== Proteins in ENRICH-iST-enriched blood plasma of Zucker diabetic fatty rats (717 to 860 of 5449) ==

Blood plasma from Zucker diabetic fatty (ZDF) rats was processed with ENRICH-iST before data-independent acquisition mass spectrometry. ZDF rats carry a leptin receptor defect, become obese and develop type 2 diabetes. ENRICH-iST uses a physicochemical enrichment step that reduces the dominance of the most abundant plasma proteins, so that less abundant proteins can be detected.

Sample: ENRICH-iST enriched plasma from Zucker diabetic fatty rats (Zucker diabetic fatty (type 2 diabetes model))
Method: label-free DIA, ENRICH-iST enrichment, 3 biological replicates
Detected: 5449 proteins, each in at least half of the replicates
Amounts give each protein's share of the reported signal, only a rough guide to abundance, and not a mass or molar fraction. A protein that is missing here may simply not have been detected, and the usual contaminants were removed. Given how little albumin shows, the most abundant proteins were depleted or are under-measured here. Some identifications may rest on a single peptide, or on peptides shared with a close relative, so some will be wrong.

rank	symbol	accession	amount (ppm)
717	M6pr	Q6AY20	100
718	Bpnt2	D4AD37	100
719	Atp1a1	P06685	100
720	Gpx4	P36970	100
721	Nmnat3	F7F588	100
722	Stx7	O70257	100
723	Sec61b	B2RZD1	100
724	Arpp19	Q712U5	100
725	Txn	P11232	100
726	Cab39	A0A0G2JZH0	100
727	Cct2	Q5XIM9	100
728	Nlrx1	Q5FVQ8	100
729	Clec11a	O88201	100
730	Phb2	Q5XIH7	100
731	Ogn	D3ZVB7	99
732	Hnrnpf	Q794E4	99
733	Atp6v0d1	F7FFW7	99
734	Kalrn	P97924	99
735	Cndp2	Q6Q0N1	99
736	Snap23	O70377	99
737	Arf6	P62332	99
738	Mbnl2	F2Z3T4	99
739	Ehd4	Q8R3Z7	99
740	Cmtm3	B5DFL6	99
741	Kctd12	A0A8I5Y7I2	99
742	Adissp	Q4KM45	98
743	Tufm	P85834	98
744	Glipr2	A0A8I5ZJ62	97
745	Mmp2	P33436	97
746	Ptpn1	P20417	97
747	Tor1aip1	Q5PQX1	97
748	Nmt1	Q8K1Q0	97
749	Cyria	B0BN65	97
750	Gna13	Q6Q7Y5	97
751	Ndufs1	Q66HF1	97
752	Ndufa13	D3ZE15	97
753	Capn5	Q8R4C0	97
754	Igfbp7	F1M9B2	97
755	Txndc5	D3ZZC1	96
756	Pmm2	F7F1X7	96
757	Eprs1	A0A8I6GJ92	95
758	Myo1g	A0A0G2K6E3	95
759	Clint1	A0A8I5Y9G0	95
760	Hm13	A0A8I6A6G8	95
761	Eif4g2	A0A8I6A1T4	94
762	Arl8b	Q66HA6	94
763	Arf2	P84082	94
764	Qdpr	P11348	94
765	Ubap2l	A0A8I6ACU2	94
766	Dlst	Q01205	94
767	Aldoa	P05065	94
768	Mtss1	A0A8I6AWT9	93
769	Macf1	D3ZHV2	93
770	Ei24	Q4KM77	93
771	Ldlrap1	D3ZAR1	93
772	AABR07065823.2	D3ZC54	92
773	Wars1	Q6P7B0	92
774	Pafah1b1	P63004	92
775	Acadm	P08503	91
776	Xpo1	Q80U96	91
777	Pltp	E9PSP1	91
778	Ncstn	Q8CGU6	91
779	Ppp1r12a	Q10728	90
780	Bgn	P47853	90
781	Inpp5d	P97573	90
782	Mapkapk3	Q66H84	90
783	Scp2	P11915	90
784	Inhbc	Q9WUK5	90
785	Numb	Q2LC84	89
786	Ubfd1	G3V8E4	89
787	Gmpr	Q9Z244	89
788	Rps12	P63324	89
789	Hyou1	Q63617	89
790	Vnn3	D4A183	89
791	Lmf2	A1L1J9	89
792	Golga2	Q62839	89
793	Ap3b1	D3ZIF5	89
794	Tmed10	Q63584	88
795	Eif3c	B5DFC8	88
796	Ola1	A0JPJ7	88
797	Atp5mf	D3ZAF6	88
798	LOC120100835	A0A8I6AAV5	88
799	Jpt2	Q5BK20	88
800	Ptk2b	P70600	87
801	Ensa	P60841	87
802	Ppp1r12c	A0A0G2K4R1	87
803	Mylk	D3ZFU9	87
804	Tom1	F7EYC4	86
805	Ptms	P04550	86
806	Slc3a2	Q794F9	86
807	Nrgn	Q04940	86
808	Eif3g	Q5RK09	86
809	Arhgap45	A0A8I5ZKS6	86
810	Prune1	Q6AYG3	85
811	Suclg2	A0A8I6AIH6	85
812	Tbca	Q6PEC1	85
813	P56571	P56571	84
814	Klc1	P37285	84
815	Sdcbp	Q9JI92	84
816	C1rl	Q6IE64	84
817	Wbp2	Q8R478	84
818	Yars1	Q4KM49	84
819	Vwa8	A0A0G2K3W1	84
820	Esyt2	D3ZJ32	84
821	Vat1	Q3MIE4	84
822	Htra2	B0BNB9	84
823	Etfa	P13803	84
824	Tmed4	G3V6N2	84
825	ENSRNOG00000062915	A0A8I6A6C3	84
826	Xpnpep1	O54975	84
827	Ctnnd1	A0A0G2JXM1	84
828	Eci1	P23965	83
829	Dnajb2	A0A8I6A5U2	83
830	Vamp7	Q9JHW5	83
831	Rab33b	F1LW77	83
832	Aldh4a1	P0C2X9	83
833	Eif3i	B0BNA7	82
834	Stk10	E9PTG8	82
835	Gnptg	B0BNH1	82
836	S100a8	P50115	82
837	Plgrkt	D4ACN8	82
838	Chrdl1	Q76LD0	82
839	Aip	Q5FWY5	81
840	Etfdh	Q6UPE1	81
841	Tesc	D3ZTN1	81
842	Chmp3	Q8CGS4	81
843	Epb41	A0A8I5Y1T6	81
844	Rarres2	A0A8I6AUZ6	81
845	Rbm3	Q925G0	81
846	ENSRNOG00000064207	A0A8I6A583	81
847	Rbm38	D3ZGE9	81
848	Sh3kbp1	Q925Q9	81
849	Ndufv2	P19234	81
850	Zc3hav1	Q8K3Y6	81
851	Ykt6	Q5EGY4	81
852	Reg3b	P25031	81
853	Ppp2cb	P62716	80
854	Cat	P04762	80
855	ENSRNOG00000068610	A0A8I6A9G4	80
856	Dnm1l	O35303	80
857	Slc25a20	P97521	80
858	Nebl	D4A164	80
859	Eif3b	Q4G061	80
860	Ube2o	A0A8I6A0W6	79